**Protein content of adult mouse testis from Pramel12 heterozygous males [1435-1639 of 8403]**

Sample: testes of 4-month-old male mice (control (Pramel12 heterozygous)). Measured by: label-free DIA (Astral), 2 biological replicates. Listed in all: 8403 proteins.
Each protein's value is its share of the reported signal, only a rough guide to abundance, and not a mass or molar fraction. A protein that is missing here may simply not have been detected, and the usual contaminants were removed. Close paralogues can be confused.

Symbol	Protein	Abundance (%)
Adss2	Adenylosuccinate synthetase isozyme 2	0.014
Aco1	Cytoplasmic aconitate hydratase	0.014
Cfap298	Cilia- and flagella-associated protein 298	0.014
Pam16	Mitochondrial import inner membrane translocase subunit TIM16	0.014
Rab4b	Ras-related protein Rab-4B	0.014
Ttc12	Tetratricopeptide repeat protein 12	0.014
Ttr	Transthyretin	0.014
Ndufa2	NADH dehydrogenase [ubiquinone] 1 alpha subcomplex subunit 2	0.014
Phyhipl	Phytanoyl-CoA hydroxylase-interacting protein-like	0.014
Agpat1	1-acyl-sn-glycerol-3-phosphate acyltransferase alpha	0.014
Supt16h	FACT complex subunit SPT16	0.014
Tmpo	Lamina-associated polypeptide 2, isoforms alpha/zeta	0.014
Pdcd4	Programmed cell death protein 4	0.014
Gnpda2	Glucosamine-6-phosphate deaminase 2	0.014
Acaca	Acetyl-CoA carboxylase 1	0.014
Mt2	Metallothionein-2	0.014
Tln1	Talin-1	0.014
Bcas3	BCAS3 microtubule associated cell migration factor	0.014
Rbbp4	Histone-binding protein RBBP4	0.014
Dnaaf5	Dynein axonemal assembly factor 5	0.014
Ift22	Intraflagellar transport protein 22 homolog	0.014
Slk	STE20-like serine/threonine-protein kinase	0.014
Pck2	Phosphoenolpyruvate carboxykinase [GTP], mitochondrial	0.014
Sil1	Nucleotide exchange factor SIL1	0.014
Ckap5	Cytoskeleton-associated protein 5	0.014
Pgm1	Phosphoglucomutase-1	0.014
Ppp6c	Serine/threonine-protein phosphatase 6 catalytic subunit	0.014
Orm1	Alpha-1-acid glycoprotein 1	0.014
Tmed2	Transmembrane emp24 domain-containing protein 2	0.014
Nck1	SH2/SH3 adapter protein Nck1	0.014
Fgg	Fibrinogen gamma chain	0.014
Erlin1	Erlin-1	0.014
Rnh1	Ribonuclease inhibitor	0.014
Cd109	CD109 antigen	0.014
Rcn2	Reticulocalbin-2	0.014
Des	Desmin	0.014
Snx1	Sorting nexin-1	0.014
Cyb5r1	NADH-cytochrome b5 reductase 1	0.014
Tfam	Transcription factor A, mitochondrial	0.014
Dnajb13	DnaJ homolog subfamily B member 13	0.014
Chchd3	MICOS complex subunit Mic19	0.014
Ndufs4	NADH dehydrogenase [ubiquinone] iron-sulfur protein 4, mitochondrial	0.014
Gstk1	Glutathione S-transferase kappa 1	0.014
Csde1	Cold shock domain-containing protein E1	0.014
Qki	KH domain-containing RNA-binding protein QKI	0.014
Lars1	Leucine--tRNA ligase, cytoplasmic	0.014
Hp	Haptoglobin	0.014
Mien1	Migration and invasion enhancer 1	0.014
M6pr	Cation-dependent mannose-6-phosphate receptor	0.014
Tbcc	Tubulin-specific chaperone C	0.014
Ca2	Carbonic anhydrase 2	0.014
Limd2	LIM domain-containing protein 2	0.014
Eif1a	Eukaryotic translation initiation factor 1A	0.014
Sec16a	Protein transport protein Sec16A	0.013
Ckb	Creatine kinase B-type	0.013
Tmem33	Transmembrane protein 33	0.013
Actrt2	Actin-related protein T2	0.013
Gclm	Glutamate--cysteine ligase regulatory subunit	0.013
Apoa2	Apolipoprotein A-II	0.013
RtcA	RNA 3'-terminal phosphate cyclase	0.013
Cfap300	Cilia- and flagella-associated protein 300	0.013
Chrac1	Chromatin accessibility complex protein 1	0.013
Arpc5	Actin-related protein 2/3 complex subunit 5	0.013
Tex22	Testis-expressed protein 22	0.013
Rnf17	RING finger protein 17	0.013
Slc27a3	Long-chain fatty acid transport protein 3	0.013
Acsl6	Long-chain-fatty-acid--CoA ligase 6	0.013
Git1	ARF GTPase-activating protein GIT1	0.013
Myo1d	Unconventional myosin-Id	0.013
Tbrg4	FAST kinase domain-containing protein 4	0.013
Gna11	Guanine nucleotide-binding protein subunit alpha-11	0.013
Prss39	Inactive serine protease 39	0.013
Myh10	Myosin-10	0.013
Cyb5b	Cytochrome b5 type B	0.013
Top2a	DNA topoisomerase 2-alpha	0.013
Anxa7	Annexin A7	0.013
Gpx1	Glutathione peroxidase 1	0.013
Wbp2	WW domain-binding protein 2	0.013
Rsph9	Radial spoke head protein 9 homolog	0.013
Pgam5	Serine/threonine-protein phosphatase PGAM5, mitochondrial	0.013
Eef1a2	Elongation factor 1-alpha 2	0.013
Rbbp9	Serine hydrolase RBBP9	0.013
Gnl1	Guanine nucleotide-binding protein-like 1	0.013
Dcps	m7GpppX diphosphatase	0.013
Arf6	ADP-ribosylation factor 6	0.013
Man2b2	Epididymis-specific alpha-mannosidase	0.013
Atp6v1h	V-type proton ATPase subunit H	0.013
Tanc2	Protein TANC2	0.013
Boll	Protein boule-like	0.013
Cdk1	Cyclin-dependent kinase 1	0.013
Bbs2	BBSome complex member BBS2	0.013
Coq6	Ubiquinone biosynthesis monooxygenase COQ6, mitochondrial	0.013
Rab21	Ras-related protein Rab-21	0.013
Tcea1	Transcription elongation factor A protein 1	0.013
Mtx1	Metaxin-1	0.013
Dnah12	Dynein axonemal heavy chain 12	0.013
Sec61b	Protein transport protein Sec61 subunit beta	0.013
Mtco1	Cytochrome c oxidase subunit 1	0.013
Cd81	CD81 antigen	0.013
Ap3s1	AP-3 complex subunit sigma-1	0.013
Snrpc	U1 small nuclear ribonucleoprotein C	0.013
Pfkl	ATP-dependent 6-phosphofructokinase, liver type	0.013
Lmf1	Lipase maturation factor 1	0.013
Cstb	Cystatin-B	0.013
Tiprl	TIP41-like protein	0.013
Eif5b	Eukaryotic translation initiation factor 5B	0.013
Wars1	Tryptophan--tRNA ligase, cytoplasmic	0.013
Rps24	Small ribosomal subunit protein eS24	0.013
Cad	Multifunctional protein CAD	0.013
Defb19	Beta-defensin 19	0.013
Ipo7	Importin-7	0.013
Col18a1	Collagen alpha-1(XVIII) chain	0.013
Gstt1	Glutathione S-transferase theta-1	0.013
Dbt	Lipoamide acyltransferase component of branched-chain alpha-keto acid dehydrogenase complex, mitochondrial	0.013
Ccdc116	Coiled-coil domain-containing protein 116	0.013
Tekt3	Tektin-3	0.013
Smarcc2	SWI/SNF complex subunit SMARCC2	0.013
Ccar1	Cell division cycle and apoptosis regulator protein 1	0.013
Them4	Acyl-coenzyme A thioesterase THEM4	0.013
Tagln2	Transgelin-2	0.013
Pi4k2b	Phosphatidylinositol 4-kinase type 2-beta	0.013
Tmprss12	Transmembrane protease serine 12	0.013
Lrrc49	Leucine-rich repeat-containing protein 49	0.013
Radil	Ras-associating and dilute domain-containing protein	0.013
Tnpo2	Transportin-2	0.013
Snd1	Staphylococcal nuclease domain-containing protein 1	0.013
Ncbp1	Nuclear cap-binding protein subunit 1	0.013
Xrcc4	DNA repair protein XRCC4	0.013
Cimap1a	Ciliary microtubule associated protein 1A	0.013
Cd55	Complement decay-accelerating factor, GPI-anchored	0.013
Ngly1	Peptide-N(4)-(N-acetyl-beta-glucosaminyl)asparagine amidase	0.013
Hsd17b3	17-beta-hydroxysteroid dehydrogenase type 3	0.013
Entpd2	Ectonucleoside triphosphate diphosphohydrolase 2	0.013
Ndufs8	NADH dehydrogenase [ubiquinone] iron-sulfur protein 8, mitochondrial	0.013
Psmf1	Proteasome inhibitor PI31 subunit	0.013
Klhl10	Kelch-like protein 10	0.013
Fth1	Ferritin heavy chain	0.013
Vta1	Vacuolar protein sorting-associated protein VTA1 homolog	0.013
Cog4	Conserved oligomeric Golgi complex subunit 4	0.013
Izumo1	Izumo sperm-egg fusion protein 1	0.013
Plg	Plasminogen	0.013
Dhrs7	Dehydrogenase/reductase SDR family member 7	0.013
Rbp1	Retinol-binding protein 1	0.013
Eefsec	Selenocysteine-specific elongation factor	0.013
Myl12b	Myosin regulatory light chain 12B	0.013
Rbmx	RNA-binding motif protein, X chromosome	0.013
Cep55	Centrosomal protein of 55 kDa	0.013
Ncbp2	Nuclear cap-binding protein subunit 2	0.013
Csrp1	Cysteine and glycine-rich protein 1	0.013
Stat1	Signal transducer and activator of transcription 1	0.013
Sel1l	Protein sel-1 homolog 1	0.013
Apex1	DNA repair nuclease/redox regulator APEX1	0.013
Nt5c2	Cytosolic purine 5'-nucleotidase	0.013
Kif5b	Kinesin-1 heavy chain	0.013
Aifm1	Apoptosis-inducing factor 1, mitochondrial	0.013
Pex14	Peroxisomal membrane protein PEX14	0.013
Map1s	Microtubule-associated protein 1S	0.013
Glud1	Glutamate dehydrogenase 1, mitochondrial	0.012
Ylpm1	YLP motif-containing protein 1	0.012
Actl7a	Actin-like protein 7A	0.012
Map1lc3a	Microtubule-associated protein 1 light chain 3 alpha	0.012
Mtmr9	Myotubularin-related protein 9	0.012
Rps29	Small ribosomal subunit protein uS14	0.012
Vcam1	Vascular cell adhesion protein 1	0.012
Cav1	Caveolin-1	0.012
Nucb1	Nucleobindin-1	0.012
Lyplal1	Lysophospholipase-like protein 1	0.012
Ttll12	Tubulin--tyrosine ligase-like protein 12	0.012
Pfkfb4	6-phosphofructo-2-kinase/fructose-2,6-bisphosphatase 4	0.012
Ptpn9	Tyrosine-protein phosphatase non-receptor type 9	0.012
Hsd3b6	3 beta-hydroxysteroid dehydrogenase/Delta 5-->4-isomerase type 6	0.012
Ncln	BOS complex subunit NCLN	0.012
Ndufb1	NADH dehydrogenase [ubiquinone] 1 beta subcomplex subunit 1	0.012
Creld1	Protein disulfide isomerase Creld1	0.012
Uqcr11	Cytochrome b-c1 complex subunit 10	0.012
Mta1	Metastasis-associated protein MTA1	0.012
Atp6v1g1	V-type proton ATPase subunit G 1	0.012
Vma21	Vacuolar ATPase assembly integral membrane protein Vma21	0.012
Mcm5	DNA replication licensing factor MCM5	0.012
Asb9	Ankyrin repeat and SOCS box protein 9	0.012
Ccin	Calicin	0.012
Myl3	Myosin light chain 3	0.012
Slc25a11	Mitochondrial 2-oxoglutarate/malate carrier protein	0.012
Sec61a1	Protein transport protein Sec61 subunit alpha isoform 1	0.012
G6pd2	Glucose-6-phosphate 1-dehydrogenase 2	0.012
Dhrs7b	Dehydrogenase/reductase SDR family member 7B	0.012
Mylk	Myosin light chain kinase, smooth muscle	0.012
C1qbp	Complement component 1 Q subcomponent-binding protein, mitochondrial	0.012
Tcerg1	Transcription elongation regulator 1	0.012
Ndufa8	NADH dehydrogenase [ubiquinone] 1 alpha subcomplex subunit 8	0.012
Prrc2a	Protein PRRC2A	0.012
Il4i1	L-amino-acid oxidase	0.012
Hacd2	Very-long-chain (3R)-3-hydroxyacyl-CoA dehydratase 2	0.012
Ipo9	Importin-9	0.012
Pmm2	Phosphomannomutase 2	0.012
Dpy19l2	Probable C-mannosyltransferase DPY19L2	0.012
Wdr54	WD repeat-containing protein 54	0.012
Lig3	DNA ligase 3	0.012
Dpep1	Dipeptidase 1	0.012
Bscl2	Seipin	0.012
Pdha1	Pyruvate dehydrogenase E1 component subunit alpha, somatic form, mitochondrial	0.012
Rpl37a	Large ribosomal subunit protein eL43	0.012
Cpsf6	Cleavage and polyadenylation specificity factor subunit 6	0.012
Tango2	Transport and Golgi organization 2 homolog	0.012
Ndufs7	NADH dehydrogenase [ubiquinone] iron-sulfur protein 7, mitochondrial	0.012